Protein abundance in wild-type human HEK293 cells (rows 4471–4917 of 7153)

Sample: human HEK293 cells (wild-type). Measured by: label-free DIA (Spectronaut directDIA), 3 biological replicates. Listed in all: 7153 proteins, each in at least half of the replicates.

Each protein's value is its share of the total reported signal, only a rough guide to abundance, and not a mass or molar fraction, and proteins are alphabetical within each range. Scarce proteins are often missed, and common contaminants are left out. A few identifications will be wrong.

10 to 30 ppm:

- AAK1
- ABCB8
- ABHD14B
- ABHD16A
- ABLIM1
- ACBD6
- ACP2
- ACSF2
- ACTR1B
- ACY1
- AFG2B
- AGA
- AGPAT3
- AGTRAP
- AKAP9
- AKT1S1
- ALG12
- ANAPC5
- ANKS1A
- ANO6
- AP3S2
- APH1A
- ARAF
- ARAP1
- ARFGEF2
- ARHGAP8
- ARID3B
- ARID4B
- ARK2N
- ARSA
- ATG16L1
- ATG7
- ATP11B
- ATR
- ATXN3
- AURKA
- AVL9
- B3GALT6
- BABAM1
- BACE2
- BARD1
- BCAS3
- BEND3
- BOD1L1
- BORCS6
- BRAP
- BRMS1L
- BRPF3
- BUD23
- C17orf75
- C1orf52
- CADPS2
- CAMK2G
- CAMSAP3
- CARMIL1
- CASZ1
- CBX4
- CCDC85C
- CCNYL1
- CDC26
- CDC42BPA
- CDCA2
- CDK7
- CDS1
- CELF1
- CEP76
- CHCHD5
- CHDH
- CHURC1
- CIAO2A
- CLIP2
- CLN3
- CNOT6L
- CNTN1
- COA1
- COBLL1
- COG1
- COG6
- COMMD5
- COMMD6
- CPE
- CRELD1
- CRTC1
- CRTC2
- CRYZL1
- CSNK1D
- CTH
- CUL4A
- CUL7
- CXorf38
- CYP20A1
- DACH1
- DAPK3
- DCUN1D1
- DDX31
- DGCR8
- DHTKD1
- DHX29
- DIAPH2
- DIP2A
- DNAAF10
- DNM3
- DOCK11
- DSCC1
- DTNBP1
- DUS1L
- DUS2
- EDEM3
- EED
- EEF1A2
- EEF1AKMT4/EEF1AKMT4-ECE2
- ELOVL1
- ELP5
- ENDOG
- ENPEP
- EPB41L1
- EPB41L5
- EPDR1
- EPHA4
- ERBB4
- ERCC1
- ERCC4
- ERI1
- ESRP2
- EXOG
- FADS1
- FAM133B
- FAM168A
- FAM234B
- FAM241B
- FAM89A
- FAR2
- FARP1
- FARS2
- FASTKD1
- FBRS
- FCHO2
- FERMT1
- FHL3
- FLRT2
- FNBP1
- FNBP1L
- FNTA
- FOXC1
- FRA10AC1
- FRAS1
- FSD1
- FSTL1
- FYTTD1
- GARRE1
- GCC2
- GFUS
- GJC1
- GNG4
- GNPNAT1
- GNPTG
- GOLPH3L
- GPALPP1
- GPATCH1
- GPATCH11
- GPN1
- GPRC5C
- GPX4
- GPX8
- GRB10
- GRIP1
- GTF2E1
- GULP1
- HDHD2
- HEATR6
- HELZ
- HGFAC
- HIRA
- HMGN1
- HMOX1
- HOMER1
- HOXB9
- HOXC9
- HS6ST2
- HSCB
- HSPA12A
- IFITM3
- IFT25
- ILRUN
- ING4
- INO80C
- INO80E
- INTS9
- IPO11
- ITCH
- ITGA1
- KCTD5
- KDM4A
- KDM5C
- KIAA1191
- KIAA1671
- KLHL13
- KLHL15
- KMT2A
- L1RE1
- L3MBTL2
- LDB1
- LIN9
- LMO7
- LRFN1
- LRP10
- MAD2L1BP
- MALSU1
- MALT1
- MAPK13
- MARCHF6
- MARS2
- MAU2
- MCAM
- MCL1
- MED10
- MED12
- MED18
- MED24
- MED27
- MED29
- METTL14
- METTL15P1
- METTL9
- MFAP3
- MFSD1
- MFSD10
- MGRN1
- MICB
- MPC2
- MRPL52
- MSL1
- MTERF3
- MTF2
- MTMR2
- MTO1
- MTX3
- MYLK
- NAA35
- NAF1
- NBR1
- NCAPD3
- NCAPG2
- NCAPH2
- NCBP2AS2
- NDUFB7
- NEO1
- NF2
- NFATC2IP
- NFXL1
- NKIRAS2
- NOL8
- NOM1
- NOPCHAP1
- NPAT
- NPTX1
- NR2F6
- NSMCE1
- NSMCE2
- NSUN4
- NUDT2
- NUDT9
- ODR4
- OSBPL11
- OTUD4
- PAG1
- PAM
- PARG
- PARL
- PCBD2
- PCF11
- PCYT1A
- PDE4DIP
- PDLIM3
- PDPK1
- PDSS2
- PDZD11
- PFKFB2
- PGM2L1
- PGM5
- PHF20L1
- PHKA2
- PHLDB1
- PHRF1
- PIAS2
- PIEZO1
- PIGO
- PIGQ
- PIK3C2A
- PIK3R4
- PLEKHA1
- PMF1
- POLR3E
- POLR3G
- POMGNT1
- PPFIA1
- PPFIBP1
- PPIP5K2
- PPM1D
- PPM1H
- PPP1R11
- PPP2R1B
- PPP2R5E
- PRKCI
- PRKG1
- PRMT7
- PRNP
- PTBP3
- PTP4A2
- PTPMT1
- PTPRK
- PTS
- RANGRF
- RBM23
- RCE1
- RCOR3
- REEP2
- RHBDD1
- RINT1
- RLF
- RLIG1
- RMC1
- RNF220
- RPAIN
- RPS6KA1
- RPTOR
- RRAS
- RRM2B
- RSAD1
- SAP30
- SASS6
- SBF1
- SCAMP4
- SEC24D
- SELENOH
- SENP1
- SGF29
- SH3BP4
- SIKE1
- SIL1
- SIRT3
- SKA3
- SLC15A4
- SLC25A25
- SLC27A3
- SLC35A2
- SLC6A15
- SMG6
- SMPDL3B
- SNX11
- SORBS3
- SPAG5
- SPDL1
- SPECC1
- SPECC1L
- SPG7
- SPPL2A
- SQOR
- SRA1
- SRBD1
- STIM2
- STK38
- STX16
- STXBP6
- SUFU
- SUOX
- SURF2
- SYNRG
- SYS1
- TAF2
- TAPT1
- TARBP1
- TATDN1
- TBC1D5
- TBC1D9B
- TBK1
- TCAF1
- TCF25
- TCF3
- TFAP4
- THAP4
- THTPA
- THYN1
- TKFC
- TLCD4
- TM7SF3
- TM9SF1
- TMA16
- TMEM231
- TMEM259
- TMF1
- TMOD1
- TNRC6C
- TOP3A
- TP53I11
- TRAF2
- TRAPPC4
- TRAPPC8
- TRIAP1
- TRIM4
- TRIOBP
- TRIP10
- TRMT11
- TSEN34
- TSEN54
- TSTD1
- TTC5
- TTF1
- TUBB4A
- TUBGCP4
- UBA5
- UBP1
- UBR2
- ULK3
- USP22
- VASP
- VEZF1
- VMP1
- VPS18
- VPS26C
- WASHC3
- WASHC4
- WASHC5
- WBP4
- WDFY1
- WDR13
- WDR4
- WDR45
- WDR48
- WDR83
- WIPI2
- WNK3
- XPO4
- YOD1
- YTHDF1
- ZBTB8OS
- ZCCHC17
- ZFP91
- ZFYVE16
- ZFYVE21
- ZIC2
- ZNF512B
- ZNF668
- ZNF740
- ZNF771
- ZNRF2
- ZZEF1